Title: PLCB1, 1-phosphatidylinositol 4,5-bisphosphate phosphodiesterase, Macaca fascicularis

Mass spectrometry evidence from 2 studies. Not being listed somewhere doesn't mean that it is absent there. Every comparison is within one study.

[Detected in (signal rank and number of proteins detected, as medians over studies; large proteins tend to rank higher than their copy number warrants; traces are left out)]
- cerebral cortex	#180 of 5300 (1 study)
- spinal cord	#980 of 5200 (1 study)

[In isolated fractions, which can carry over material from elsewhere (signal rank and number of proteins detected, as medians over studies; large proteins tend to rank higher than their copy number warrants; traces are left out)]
- cerebral cortex, synaptosomes	#630 of 7900 (1 study)